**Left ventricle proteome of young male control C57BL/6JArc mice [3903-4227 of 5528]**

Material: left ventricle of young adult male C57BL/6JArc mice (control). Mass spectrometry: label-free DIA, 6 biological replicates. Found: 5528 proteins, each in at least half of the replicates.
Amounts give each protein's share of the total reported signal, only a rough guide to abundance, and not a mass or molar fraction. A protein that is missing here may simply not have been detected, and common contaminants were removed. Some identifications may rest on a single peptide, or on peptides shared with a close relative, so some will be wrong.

  Hsd17b7 3-keto-steroid reductase/17-beta-hydroxysteroid dehydrogenase 7 [5.4 ppm]
  Triobp TRIO and F-actin-binding protein [5.4 ppm]
  Ogfr Opioid growth factor receptor [5.3 ppm]
  Clec10a C-type lectin domain family 10 member A [5.3 ppm, found in 5 of 6]
  Ppp1r37 Protein phosphatase 1 regulatory subunit 37 [5.3 ppm]
  Tbc1d15 TBC1 domain family member 15 [5.3 ppm]
  Sipa1 Signal-induced proliferation-associated protein 1 [5.3 ppm]
  Oard1 ADP-ribose glycohydrolase OARD1 [5.3 ppm]
  Mblac2 Acyl-coenzyme A thioesterase MBLAC2 [5.3 ppm]
  Fry Protein furry homolog [5.3 ppm]
  Rrp8 Ribosomal RNA-processing protein 8 [5.3 ppm, found in 5 of 6]
  Nop10 H/ACA ribonucleoprotein complex subunit 3 [5.3 ppm]
  Adgrf5 Adhesion G protein-coupled receptor F5 [5.3 ppm]
  Trip6 Thyroid receptor-interacting protein 6 [5.3 ppm]
  Upp1 Uridine phosphorylase 1 [5.3 ppm]
  Luc7l3 Luc7-like protein 3 [5.3 ppm]
  C8b Complement component C8 beta chain [5.3 ppm]
  RO60 RNA-binding protein Ro60 [5.3 ppm]
  Tubb1 Tubulin beta-1 chain [5.3 ppm, found in 4 of 6]
  Map6 Microtubule-associated protein 6 [5.3 ppm, found in 5 of 6]
  H2bc26/H2bu2 Histone H2B type 3-B [5.3 ppm, found in 4 of 6]
  Plscr3 Phospholipid scramblase 3 [5.3 ppm]
  Arhgef15 Rho guanine nucleotide exchange factor 15 [5.3 ppm]
  Rbmxl1 RNA binding motif protein, X-linked-like-1 [5.3 ppm]
  Polr2h DNA-directed RNA polymerases I, II, and III subunit RPABC3 [5.3 ppm]
  Pitpnc1 Cytoplasmic phosphatidylinositol transfer protein 1 [5.3 ppm]
  Stradb STE20-related kinase adapter protein beta [5.3 ppm]
  Xrcc6 X-ray repair cross-complementing protein 6 [5.3 ppm]
  Hspa13 Heat shock 70 kDa protein 13 [5.2 ppm, found in 5 of 6]
  Pltp Phospholipid transfer protein [5.2 ppm]
  Alox5 Polyunsaturated fatty acid 5-lipoxygenase [5.2 ppm]
  Mia2 Melanoma inhibitory activity protein 2 [5.2 ppm]
  Golga5 Golgin subfamily A member 5 [5.2 ppm]
  Mocs1 Molybdenum cofactor biosynthesis protein 1 [5.2 ppm]
  Zfpl1 Zinc finger protein-like 1 [5.2 ppm]
  Tarbp2 RISC-loading complex subunit TARBP2 [5.2 ppm]
  Snx18 Sorting nexin-18 [5.2 ppm]
  Cnpy4 Protein canopy homolog 4 [5.2 ppm, found in 4 of 6]
  Lrrc40 Leucine-rich repeat-containing protein 40 [5.2 ppm]
  Niban1 Protein Niban 1 [5.2 ppm]
  Vrk1 Serine/threonine-protein kinase VRK1 [5.2 ppm, found in 5 of 6]
  Tfb2m Dimethyladenosine transferase 2, mitochondrial [5.2 ppm]
  Afap1l1 Actin filament-associated protein 1-like 1 [5.2 ppm]
  Scfd2 Sec1 family domain-containing protein 2 [5.2 ppm]
  Ddo D-aspartate oxidase [5.2 ppm]
  Mbl1 Mannose-binding protein A [5.2 ppm]
  Rac2 Ras-related C3 botulinum toxin substrate 2 [5.2 ppm, found in 5 of 6]
  Itfg1 T-cell immunomodulatory protein [5.2 ppm]
  Ndrg4 Protein NDRG4 [5.2 ppm]
  Slc25a32 Solute carrier family 25 member 32 [5.2 ppm]
  Epn2 Epsin-2 [5.2 ppm]
  Rabac1 Prenylated Rab acceptor protein 1 [5.2 ppm]
  Wasl Actin nucleation-promoting factor WASL [5.2 ppm]
  Meak7 MTOR-associated protein MEAK7 [5.2 ppm]
  Ccdc167 Coiled-coil domain-containing protein 167 [5.2 ppm, found in 5 of 6]
  Thoc6 THO complex subunit 6 homolog [5.2 ppm]
  Cdc16 Cell division cycle protein 16 homolog [5.1 ppm]
  Dtd2 D-aminoacyl-tRNA deacylase 2 [5.1 ppm]
  Gtpbp10 GTP-binding protein 10 [5.1 ppm]
  Fam185a Protein FAM185A [5.1 ppm]
  Smarca4 SWI/SNF-related matrix-associated actin-dependent regulator of chromatin subfamily A member 4 [5.1 ppm, found in 5 of 6]
  Smchd1 Structural maintenance of chromosomes flexible hinge domain-containing protein 1 [5.1 ppm]
  Ppp3cc Serine/threonine-protein phosphatase 2B catalytic subunit gamma isoform [5.1 ppm]
  Rock1 Rho-associated protein kinase 1 [5.1 ppm]
  Cdnf Cerebral dopamine neurotrophic factor [5.1 ppm]
  Acsl4 Long-chain-fatty-acid--CoA ligase 4 [5.1 ppm]
  Trim32 E3 ubiquitin-protein ligase TRIM32 [5.1 ppm]
  Tsnax Translin-associated protein X [5.1 ppm]
  Cd68 Macrosialin [5.1 ppm]
  Mios GATOR2 complex protein MIOS [5.1 ppm]
  Abhd5 1-acylglycerol-3-phosphate O-acyltransferase ABHD5 [5.1 ppm]
  Slc35a2 UDP-galactose translocator [5.1 ppm]
  Rnaset2a/Rnaset2b Ribonuclease T2-A [5.1 ppm]
  Nfix Nuclear factor 1 X-type [5.1 ppm]
  Wbp11 WW domain-binding protein 11 [5 ppm]
  Ifit3 Interferon-induced protein with tetratricopeptide repeats 3 [5 ppm]
  Commd5 COMM domain-containing protein 5 [5 ppm]
  Fam210b Protein FAM210B, mitochondrial [5 ppm]
  Hemk2 Methyltransferase HEMK2 [5 ppm]
  Lpgat1 Acyl-CoA:lysophosphatidylglycerol acyltransferase 1 [5 ppm]
  Srxn1 Sulfiredoxin-1 [5 ppm, found in 5 of 6]
  Pus1 Pseudouridylate synthase 1 homolog [5 ppm]
  Ankrd17 Ankyrin repeat domain-containing protein 17 [5 ppm]
  Tmem161b Transmembrane protein 161B [5 ppm, found in 4 of 6]
  Heatr3 HEAT repeat-containing protein 3 [5 ppm]
  Arhgap5 Rho GTPase-activating protein 5 [5 ppm]
  Nkiras2 NF-kappa-B inhibitor-interacting Ras-like protein 2 [5 ppm]
  Arfip1 Arfaptin-1 [5 ppm]
  Larp7 La-related protein 7 [5 ppm]
  Kcmf1 E3 ubiquitin-protein ligase KCMF1 [5 ppm]
  Exoc3 Exocyst complex component 3 [5 ppm]
  Rpusd3 Mitochondrial mRNA pseudouridine synthase Rpusd3 [5 ppm, found in 5 of 6]
  P01654 Ig kappa chain V-III region PC 2880/PC 1229 [5 ppm, found in 5 of 6]
  Sel1l Protein sel-1 homolog 1 [5 ppm, found in 5 of 6]
  Csnk2a2 Casein kinase II subunit alpha' [5 ppm]
  Exoc1 Exocyst complex component 1 [5 ppm]
  Syap1 Synapse-associated protein 1 [5 ppm]
  Vps33a Vacuolar protein sorting-associated protein 33A [4.9 ppm]
  Ggps1 Geranylgeranyl pyrophosphate synthase [4.9 ppm]
  Ubxn4 UBX domain-containing protein 4 [4.9 ppm]
  Reep6 Receptor expression-enhancing protein 6 [4.9 ppm, found in 5 of 6]
  Akr1c13 Aldo-keto reductase family 1 member C13 [4.9 ppm, found in 5 of 6]
  Dnajc25 DnaJ homolog subfamily C member 25 [4.9 ppm]
  Dph3 Diphthamide biosynthesis protein 3 [4.9 ppm, found in 3 of 6]
  Hook1 Protein Hook homolog 1 [4.9 ppm]
  Dhx32 Putative pre-mRNA-splicing factor ATP-dependent RNA helicase DHX32 [4.9 ppm]
  Ppp1r14a Protein phosphatase 1 regulatory subunit 14A [4.9 ppm]
  Inpp5f Phosphatidylinositide phosphatase SAC2 [4.9 ppm, found in 5 of 6]
  Tmem192 Transmembrane protein 192 [4.9 ppm]
  Sec24a Protein transport protein Sec24A [4.9 ppm, found in 5 of 6]
  Stim1 Stromal interaction molecule 1 [4.9 ppm]
  Dpysl4 Dihydropyrimidinase-related protein 4 [4.9 ppm]
  Cbfb Core-binding factor subunit beta [4.9 ppm]
  Me2 NAD-dependent malic enzyme, mitochondrial [4.9 ppm, found in 5 of 6]
  Hikeshi Protein Hikeshi [4.9 ppm]
  Nfia Nuclear factor 1 A-type [4.9 ppm]
  Degs1 Sphingolipid delta(4)-desaturase DES1 [4.9 ppm]
  Noa1 Nitric oxide-associated protein 1 [4.9 ppm]
  Ptpra Receptor-type tyrosine-protein phosphatase alpha [4.8 ppm]
  Mboat7 Membrane-bound acylglycerophosphatidylinositol O-acyltransferase MBOAT7 [4.8 ppm, found in 5 of 6]
  Abhd6 Monoacylglycerol lipase ABHD6 [4.8 ppm]
  Man1a1 Mannosyl-oligosaccharide 1,2-alpha-mannosidase IA [4.8 ppm, found in 5 of 6]
  Nup85 Nuclear pore complex protein Nup85 [4.8 ppm, found in 5 of 6]
  Fam20b Glycosaminoglycan xylosylkinase [4.8 ppm, found in 5 of 6]
  Arfgap1 ADP-ribosylation factor GTPase-activating protein 1 [4.8 ppm]
  Chid1 Chitinase domain-containing protein 1 [4.8 ppm]
  Lgals3bp Galectin-3-binding protein [4.8 ppm, found in 5 of 6]
  Mark3 MAP/microtubule affinity-regulating kinase 3 [4.8 ppm]
  Dpyd Dihydropyrimidine dehydrogenase [NADP(+)] [4.8 ppm]
  Armc6 Armadillo repeat-containing protein 6 [4.8 ppm]
  Trmt5 tRNA (guanine(37)-N(1))-methyltransferase [4.8 ppm]
  Raf1 RAF proto-oncogene serine/threonine-protein kinase [4.8 ppm]
  Gpx7 Glutathione peroxidase 7 [4.8 ppm, found in 5 of 6]
  Cpsf7 Cleavage and polyadenylation specificity factor subunit 7 [4.8 ppm]
  Tubb3 Tubulin beta-3 chain [4.8 ppm]
  Tubg1 Tubulin gamma-1 chain [4.8 ppm]
  Pde1c Dual specificity calcium/calmodulin-dependent 3',5'-cyclic nucleotide phosphodiesterase 1C [4.8 ppm]
  Snap29 Synaptosomal-associated protein 29 [4.8 ppm]
  Fhod1 FH1/FH2 domain-containing protein 1 [4.8 ppm]
  Amfr E3 ubiquitin-protein ligase AMFR [4.8 ppm]
  Snrpb2 U2 small nuclear ribonucleoprotein B'' [4.8 ppm]
  Syt1 Synaptotagmin-1 [4.8 ppm]
  Parp4 Protein mono-ADP-ribosyltransferase PARP4 [4.8 ppm]
  Myef2 Myelin expression factor 2 [4.8 ppm]
  Osbpl3 Oxysterol-binding protein-related protein 3 [4.8 ppm]
  Frg1 Protein FRG1 [4.7 ppm, found in 5 of 6]
  Cox18 Cytochrome c oxidase assembly protein COX18, mitochondrial [4.7 ppm, found in 5 of 6]
  U2surp U2 snRNP-associated SURP motif-containing protein [4.7 ppm]
  Postn Periostin [4.7 ppm]
  Ccdc9b Coiled-coil domain-containing protein 9B [4.7 ppm]
  Tmem115 Transmembrane protein 115 [4.7 ppm]
  Ipo4 Importin-4 [4.7 ppm]
  Pcm1 Pericentriolar material 1 protein [4.7 ppm]
  Pdia5 Protein disulfide-isomerase A5 [4.7 ppm, found in 5 of 6]
  Ctbp2 C-terminal-binding protein 2 [4.7 ppm]
  Gpx8 Probable glutathione peroxidase 8 [4.7 ppm]
  Lonp2 Lon protease homolog 2, peroxisomal [4.7 ppm]
  Eml4 Echinoderm microtubule-associated protein-like 4 [4.7 ppm]
  Impact Protein IMPACT [4.7 ppm]
  Serpina3f Serine protease inhibitor A3F [4.7 ppm, found in 5 of 6]
  Nufip2 FMR1-interacting protein NUFIP2 [4.7 ppm]
  Bcl2l1 Bcl-2-like protein 1 [4.7 ppm, found in 5 of 6]
  Snw1 SNW domain-containing protein 1 [4.7 ppm]
  Stk3 Serine/threonine-protein kinase 3 [4.7 ppm, found in 5 of 6]
  Serac1 Protein SERAC1 [4.7 ppm]
  Aasdhppt L-aminoadipate-semialdehyde dehydrogenase-phosphopantetheinyl transferase [4.7 ppm, found in 5 of 6]
  Ifit1 Antiviral innate immune response effector IFIT1 [4.7 ppm, found in 5 of 6]
  Polr2b DNA-directed RNA polymerase II subunit RPB2 [4.7 ppm]
  Vma22 Vacuolar ATPase assembly protein VMA22 [4.7 ppm]
  Rab8a Ras-related protein Rab-8A [4.7 ppm]
  Bloc1s1 Biogenesis of lysosome-related organelles complex 1 subunit 1 [4.7 ppm, found in 5 of 6]
  Rpusd4 Pseudouridylate synthase RPUSD4, mitochondrial [4.6 ppm]
  Fam177a1 Protein FAM177A1 [4.6 ppm]
  Wdr5 WD repeat-containing protein 5 [4.6 ppm]
  Uck1 Uridine-cytidine kinase 1 [4.6 ppm, found in 5 of 6]
  Pi16 Peptidase inhibitor 16 [4.6 ppm]
  Q9D937 Uncharacterized protein C11orf98 homolog [4.6 ppm, found in 5 of 6]
  Rad21 Double-strand-break repair protein rad21 homolog [4.6 ppm]
  Parp12 Protein mono-ADP-ribosyltransferase PARP12 [4.6 ppm]
  Map7 Ensconsin [4.6 ppm]
  Ddx42 ATP-dependent RNA helicase DDX42 [4.6 ppm]
  Cd2ap CD2-associated protein [4.6 ppm]
  Fundc1 FUN14 domain-containing protein 1 [4.6 ppm]
  Plpp1 Phospholipid phosphatase 1 [4.6 ppm]
  Stau2 Double-stranded RNA-binding protein Staufen homolog 2 [4.6 ppm]
  Ddc Aromatic-L-amino-acid decarboxylase [4.6 ppm]
  Sbk1 Serine/threonine-protein kinase SBK1 [4.6 ppm, found in 5 of 6]
  Cpe Carboxypeptidase E [4.6 ppm]
  Cers4 Ceramide synthase 4 [4.6 ppm, found in 5 of 6]
  Nup133 Nuclear pore complex protein Nup133 [4.6 ppm]
  Cfp Properdin [4.6 ppm]
  Dnajb1 DnaJ homolog subfamily B member 1 [4.6 ppm]
  Prpf4 U4/U6 small nuclear ribonucleoprotein Prp4 [4.6 ppm, found in 5 of 6]
  Plgrkt Plasminogen receptor (KT) [4.5 ppm]
  Ncoa5 Nuclear receptor coactivator 5 [4.5 ppm]
  Rimoc1 RAB7A-interacting MON1-CCZ1 complex subunit 1 [4.5 ppm]
  Wdr48 WD repeat-containing protein 48 [4.5 ppm]
  Nr3c1 Glucocorticoid receptor [4.5 ppm]
  Slc4a4 Electrogenic sodium bicarbonate cotransporter 1 [4.5 ppm]
  Creb1 Cyclic AMP-responsive element-binding protein 1 [4.5 ppm]
  Son Protein SON [4.5 ppm, found in 5 of 6]
  Exosc7 Exosome complex exonuclease RRP42 [4.5 ppm, found in 5 of 6]
  Map1b Microtubule-associated protein 1B [4.5 ppm]
  Gsdmd Gasdermin-D [4.5 ppm]
  Osgepl1 tRNA N6-adenosine threonylcarbamoyltransferase, mitochondrial [4.5 ppm]
  Grk2 Beta-adrenergic receptor kinase 1 [4.5 ppm]
  Pofut1 GDP-fucose protein O-fucosyltransferase 1 [4.5 ppm]
  Lyar Cell growth-regulating nucleolar protein [4.5 ppm, found in 5 of 6]
  Jmjd7 Bifunctional peptidase and (3S)-lysyl hydroxylase Jmjd7 [4.5 ppm]
  Dis3l2 DIS3-like exonuclease 2 [4.5 ppm]
  Ntmt1 N-terminal Xaa-Pro-Lys N-methyltransferase 1 [4.5 ppm]
  Yipf3 Protein YIPF3 [4.5 ppm]
  Myo6 Unconventional myosin-VI [4.5 ppm]
  Cep85 Centrosomal protein of 85 kDa [4.5 ppm, found in 5 of 6]
  Dnajc15 DnaJ homolog subfamily C member 15 [4.5 ppm, found in 5 of 6]
  Rap2a Ras-related protein Rap-2a [4.4 ppm]
  Usp46 Ubiquitin carboxyl-terminal hydrolase 46 [4.4 ppm, found in 5 of 6]
  Ptp4a1 Protein tyrosine phosphatase type IVA 1 [4.4 ppm]
  Arhgap31 Rho GTPase-activating protein 31 [4.4 ppm]
  Nup58 Nucleoporin p58/p45 [4.4 ppm]
  Csnk1g3 Casein kinase I isoform gamma-3 [4.4 ppm]
  Cdkn2c Cyclin-dependent kinase 4 inhibitor C [4.4 ppm]
  Sf3b4 Splicing factor 3B subunit 4 [4.4 ppm]
  Rdh11 Retinol dehydrogenase 11 [4.4 ppm, found in 5 of 6]
  Zfand6 AN1-type zinc finger protein 6 [4.4 ppm]
  Bcas3 BCAS3 microtubule associated cell migration factor [4.4 ppm]
  Ubr1 E3 ubiquitin-protein ligase UBR1 [4.4 ppm]
  Plcd3 1-phosphatidylinositol 4,5-bisphosphate phosphodiesterase delta-3 [4.4 ppm]
  Acap2 Arf-GAP with coiled-coil, ANK repeat and PH domain-containing protein 2 [4.4 ppm]
  Pon2 Serum paraoxonase/arylesterase 2 [4.4 ppm]
  Elp1 Elongator complex protein 1 [4.4 ppm]
  Lipa Lysosomal acid lipase/cholesteryl ester hydrolase [4.4 ppm, found in 5 of 6]
  Pdss2 All trans-polyprenyl-diphosphate synthase PDSS2 [4.4 ppm, found in 5 of 6]
  Mpdz Multiple PDZ domain protein [4.4 ppm, found in 4 of 6]
  Mtfmt Methionyl-tRNA formyltransferase, mitochondrial [4.4 ppm]
  Prkca Protein kinase C alpha type [4.4 ppm]
  Wdr26 WD repeat-containing protein 26 [4.4 ppm]
  Pcbp4 Poly(rC)-binding protein 4 [4.4 ppm]
  Ptcd1 Pentatricopeptide repeat-containing protein 1, mitochondrial [4.3 ppm]
  Espn Espin [4.3 ppm, found in 5 of 6]
  Tpmt Thiopurine S-methyltransferase [4.3 ppm]
  Sphk2 Sphingosine kinase 2 [4.3 ppm]
  Styxl2 Serine/threonine/tyrosine-interacting-like protein 2 [4.3 ppm]
  Commd1 COMM domain-containing protein 1 [4.3 ppm]
  Bloc1s4 Biogenesis of lysosome-related organelles complex 1 subunit 4 [4.3 ppm]
  Cnp 2',3'-cyclic-nucleotide 3'-phosphodiesterase [4.3 ppm]
  Gask1b Golgi-associated kinase 1B [4.3 ppm, found in 3 of 6]
  Cuedc1 CUE domain-containing protein 1 [4.3 ppm]
  Trafd1 TRAF-type zinc finger domain-containing protein 1 [4.3 ppm]
  Chmp7 Charged multivesicular body protein 7 [4.3 ppm, found in 5 of 6]
  Gorasp1 Golgi reassembly-stacking protein 1 [4.3 ppm, found in 4 of 6]
  Fbxo3 F-box only protein 3 [4.3 ppm]
  Rbm17 Splicing factor 45 [4.3 ppm]
  Ano6 Anoctamin-6 [4.3 ppm, found in 5 of 6]
  Dennd4b DENN domain-containing protein 4B [4.3 ppm]
  Mustn1 Musculoskeletal embryonic nuclear protein 1 [4.3 ppm, found in 4 of 6]
  Cog7 Conserved oligomeric Golgi complex subunit 7 [4.3 ppm]
  Jcad Junctional cadherin 5-associated protein [4.3 ppm]
  Prmt7 Protein arginine N-methyltransferase 7 [4.3 ppm]
  Cdk4 Cyclin-dependent kinase 4 [4.3 ppm, found in 5 of 6]
  Sdf2 Stromal cell-derived factor 2 [4.3 ppm]
  Rbm12 RNA-binding protein 12 [4.3 ppm]
  Grn Progranulin [4.3 ppm, found in 5 of 6]
  Srp19 Signal recognition particle 19 kDa protein [4.3 ppm]
  Mlst8 Target of rapamycin complex subunit LST8 [4.3 ppm]
  Urm1 Ubiquitin-related modifier 1 [4.3 ppm, found in 5 of 6]
  Mndal Myeloid cell nuclear differentiation antigen-like protein [4.3 ppm]
  Commd6 COMM domain-containing protein 6 [4.3 ppm]
  Abca9 ATP-binding cassette sub-family A member 9 [4.3 ppm]
  Aktip AKT-interacting protein [4.2 ppm, found in 5 of 6]
  Npr2 Atrial natriuretic peptide receptor 2 [4.2 ppm]
  Osbp2 Oxysterol-binding protein 2 [4.2 ppm]
  Zfr Zinc finger RNA-binding protein [4.2 ppm]
  Urgcp Up-regulator of cell proliferation [4.2 ppm]
  Tmbim6 Bax inhibitor 1 [4.2 ppm]
  Trp53i11 Tumor protein p53-inducible protein 11 [4.2 ppm, found in 5 of 6]
  Casp6 Caspase-6 [4.2 ppm]
  Atpsckmt ATP synthase subunit C lysine N-methyltransferase [4.2 ppm]
  Inpp5j Phosphatidylinositol 4,5-bisphosphate 5-phosphatase A [4.2 ppm]
  Fbln2 Fibulin-2 [4.2 ppm]
  Polr2e DNA-directed RNA polymerases I, II, and III subunit RPABC1 [4.2 ppm, found in 5 of 6]
  Asap3 Arf-GAP with SH3 domain, ANK repeat and PH domain-containing protein 3 [4.2 ppm, found in 3 of 6]
  Vps37b Vacuolar protein sorting-associated protein 37B [4.2 ppm]
  Nrf1 Nuclear respiratory factor 1 [4.2 ppm, found in 3 of 6]
  Robo4 Roundabout homolog 4 [4.2 ppm, found in 5 of 6]
  Tgtp2/Tgtp1 T-cell-specific guanine nucleotide triphosphate-binding protein 2 [4.2 ppm]
  Ppih Peptidyl-prolyl cis-trans isomerase H [4.2 ppm]
  Cox11 Cytochrome c oxidase assembly protein COX11, mitochondrial [4.2 ppm, found in 5 of 6]
  Uevld Ubiquitin-conjugating enzyme E2 variant 3 [4.2 ppm]
  Mcl1 Induced myeloid leukemia cell differentiation protein Mcl-1 homolog [4.2 ppm]
  Adck5 Uncharacterized aarF domain-containing protein kinase 5 [4.2 ppm]
  Htatsf1 17S U2 SnRNP complex component HTATSF1 [4.2 ppm]
  Dnajb12 DnaJ homolog subfamily B member 12 [4.2 ppm]
  S1pr1 Sphingosine 1-phosphate receptor 1 [4.1 ppm]
  Pet117 Protein PET117 homolog, mitochondrial [4.1 ppm, found in 5 of 6]
  Serf2 Small EDRK-rich factor 2 [4.1 ppm]
  Galns N-acetylgalactosamine-6-sulfatase [4.1 ppm]
  Fbxw5 F-box/WD repeat-containing protein 5 [4.1 ppm, found in 5 of 6]
  Itfg2 KICSTOR complex protein ITFG2 [4.1 ppm, found in 5 of 6]
  Ccz1 Vacuolar fusion protein CCZ1 homolog [4.1 ppm, found in 5 of 6]
  Cnot10 CCR4-NOT transcription complex subunit 10 [4.1 ppm, found in 5 of 6]
  Xrn1 5'-3' exoribonuclease 1 [4.1 ppm]
  Ube2e3 Ubiquitin-conjugating enzyme E2 E3 [4.1 ppm, found in 5 of 6]
  Ipo9 Importin-9 [4.1 ppm]
  Tm2d2 TM2 domain-containing protein 2 [4.1 ppm, found in 5 of 6]
  Rbm25 RNA-binding protein 25 [4.1 ppm]
  Ppp4r2 Serine/threonine-protein phosphatase 4 regulatory subunit 2 [4.1 ppm, found in 5 of 6]
  H2-Ab1 H-2 class II histocompatibility antigen, A beta chain [4.1 ppm]
  Farp1 FERM, ARHGEF and pleckstrin domain-containing protein 1 [4.1 ppm, found in 5 of 6]
  Kxd1 KxDL motif-containing protein 1 [4.1 ppm, found in 5 of 6]
  Galnt2 Polypeptide N-acetylgalactosaminyltransferase 2 [4.1 ppm]
  Plvap Plasmalemma vesicle-associated protein [4 ppm]
  Cpm Carboxypeptidase M [4 ppm]
  Polr2c DNA-directed RNA polymerase II subunit RPB3 [4 ppm]
  Smap1 Stromal membrane-associated protein 1 [4 ppm, found in 4 of 6]
  Fam3c Protein FAM3C [4 ppm]
  Znf326 DBIRD complex subunit ZNF326 [4 ppm, found in 5 of 6]
  Xrn2 5'-3' exoribonuclease 2 [4 ppm]
  Mast2 Microtubule-associated serine/threonine-protein kinase 2 [4 ppm]
  Uxt Protein UXT [4 ppm, found in 3 of 6]
  Tk2 Thymidine kinase 2, mitochondrial [4 ppm]
  Arhgap18 Rho GTPase-activating protein 18 [4 ppm]
  Fnbp1 Formin-binding protein 1 [4 ppm]
  Usp28 Ubiquitin carboxyl-terminal hydrolase 28 [4 ppm]
  Dis3 Exosome complex exonuclease RRP44 [4 ppm]